**gltC – LysR family regulatory protein, Staphylococcus aureus [A0A0H2XGH0]**

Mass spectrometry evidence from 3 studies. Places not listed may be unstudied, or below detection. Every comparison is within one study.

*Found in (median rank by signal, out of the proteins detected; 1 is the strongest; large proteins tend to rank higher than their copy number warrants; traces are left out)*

- cultured cells; #1200 of 1900 (1 study)

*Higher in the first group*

- 6 µM L15 (5 h) vs DMSO — Staphylococcus aureus USA300 Lac (JE2) cells — 2.7-fold (n=4)
- 6 h vs 3 h of growth — cells of Staphylococcus aureus USA300 LAC grown in TSB — 1.5-fold (n=4)
- 16 h vs 3 h of growth — cells of Staphylococcus aureus USA300 LAC grown in TSB — 1.9-fold (n=4)
- growth in milk vs growth on bovine serum — Staphylococcus aureus JE2 (MRSA) cultures grown on agar — quantified only in Milk (n=5)